Crygb (Gamma-crystallin B) in Mus musculus

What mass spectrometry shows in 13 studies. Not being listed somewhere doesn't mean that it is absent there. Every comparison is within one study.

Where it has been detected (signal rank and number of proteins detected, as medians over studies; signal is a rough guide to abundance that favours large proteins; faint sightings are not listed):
- lens fiber cells | rank 11 of 2300 (1 study)
- cornea (Mus musculus with Homo sapiens) | rank 67 of 830 (1 study)
- cornea | rank 510 of 1100 (1 study)
- retina | rank 1100 of 3800 (8 studies, middle half 300 to 1500)
- neural retina | rank 2100 of 5300 (1 study)

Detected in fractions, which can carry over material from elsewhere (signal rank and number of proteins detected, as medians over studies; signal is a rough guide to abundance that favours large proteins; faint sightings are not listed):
- lens, cytoskeleton | rank 8 of 200 (1 study)
- lens, membranes | rank 35 of 330 (1 study)